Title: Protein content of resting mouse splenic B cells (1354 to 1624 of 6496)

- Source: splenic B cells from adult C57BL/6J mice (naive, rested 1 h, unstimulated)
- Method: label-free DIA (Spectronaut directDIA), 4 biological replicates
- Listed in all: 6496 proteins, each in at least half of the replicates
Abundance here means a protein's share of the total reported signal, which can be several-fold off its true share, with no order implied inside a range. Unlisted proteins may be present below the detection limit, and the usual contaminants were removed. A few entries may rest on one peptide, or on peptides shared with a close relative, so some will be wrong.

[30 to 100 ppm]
- Abcb7
- Abcf2
- Acaca
- Aco1
- Adk
- Adnp
- Adpgk
- Adrm1
- Ahcyl2
- Aimp1
- Aip
- Akr7a2
- Ankhd1
- Anxa1
- Ap2a2
- Apool
- Aprt
- Arhgef18
- Atm
- Atp5me
- Atp5mg
- Bcat2
- Bles03
- Blmh
- Bms1
- Bod1l
- Bri3bp
- Brix1
- Bud31
- Capns1
- Caprin1
- Casp8
- Cbfb
- Ccnk
- Cdipt
- Cdv3
- Cep135
- Champ1
- Chmp4b
- Chordc1
- Crocc
- Csrp1
- Ctcf
- Ctdp1
- Ctr9
- Cul1
- Cwc15
- Cwc22
- Cwf19l1
- Cyba
- Dcaf1
- Ddt
- Ddx27
- Dennd4b
- Dhrs4
- Dhx30
- Dhx38
- Dnajb1
- Dnajc2
- Drg1
- Ebf1
- Efhd2
- Eif3m
- Elac2
- Elp1
- Emc1
- Emg1
- Eml3
- Ep400
- Eps15
- Erlin2
- Exosc3
- Exosc6
- Exosc7
- Exosc9
- Fip1l1
- Fis1
- Fkbp15
- Fkbp1a
- Fkbp2
- Fkbp5
- Fli1
- Fryl
- Ftsj3
- Gapvd1
- Gbf1
- Glo1
- Glrx3
- Gnl3
- Golgb1
- Gorasp2
- Gps1
- Grk6
- Gtf2f2
- Gtf3c1
- Haao
- Hadh
- Hectd1
- Hibch
- Hpf1
- Hsd17b11
- Hspa14
- Htatsf1
- Hvcn1
- Ide
- Idh1
- Ikbkb
- Ilk
- IntS13
- Irf8
- Irgm1
- Isoc1
- Ist1
- Isyna1
- Iws1
- Kat7
- Kdm1a
- Kdm2a
- Kdm3b
- Ktn1
- Larp1
- Lgals9
- Lig1
- Lig3
- Lpxn
- Lrch4
- Lsm2
- Lsm6
- Lsm8
- Mat2b
- Mtss1
- Mycbp2
- Myef2
- Myh14
- Myo5a
- Myof
- Nae1
- Ncbp3
- Ncor1
- Ndufa13
- Ndufa4
- Ndufa8
- Nfs1
- Nmt1
- Nop14
- Nop16
- Npepl1
- Nt5c
- Nup54
- Oxsr1
- Pacs1
- Paf1
- Pak1ip1
- Parn
- Pcif1
- Phf3
- Pik3r1
- Plpbp
- Pmm2
- Por
- Ppie
- Ppih
- Ppil4
- Ppme1
- Ppp1r21
- Ppp4r3a
- Ppp6r1
- Ppp6r3
- Prkacb
- Prp4k
- Prpf38b
- Prpsap2
- Prrc2a
- Psmd4
- Psmd8
- Ptgr2
- Ptgr3
- Purb
- Pxk
- Pym1
- Rab3gap1
- Rab6a
- Rasal3
- Rasgrp2
- Rbbp6
- Rbm15
- Rbm22
- Rbm27
- Rbm28
- Rcsd1
- Rfc1
- Rfc2
- Rfx5
- Riox2
- Ripor2
- Rnf40
- Rnpep
- Rock1
- Rock2
- Rpa2
- Rpap1
- Rpl7l1
- Rprd2
- Rps15
- Rps23
- Rps27l
- Rps6ka5
- Rsf1
- Sbf1
- Sec16a
- Sec22b
- Sec23a
- Sephs1
- Septin9
- Sf3b6
- Sfn
- Skp1
- Smarcb1
- Smc2
- Smc5
- Smg1
- Snap29
- Spag9
- Srbd1
- Srrm1
- Srsf10
- Ssbp1
- Stap1
- Stmn1
- Sumo1
- Sypl1
- Tbca
- Tecr
- Themis2
- Thoc1
- Tmed5
- Tmem109
- Tmx1
- Tomm40
- Traf3ip3
- Trim25
- Tsr1
- Ttc38
- Tuba3a
- U2af1
- Uap1l1
- Ube2m
- Ubr5
- Uchl5
- Unc93b1
- Uqcrq
- Utp18
- Vcpip1
- Virma
- Vps26a
- Vps35l
- Wapl
- Wasf2
- Washc5
- Wdr12
- Wdr3
- Wdr36
- Wdr43
- Wdr75
- Xpnpep1
- Xpo5
- Xpo7
- Yy1
- Zc3h14
- Zhx2
- Znf318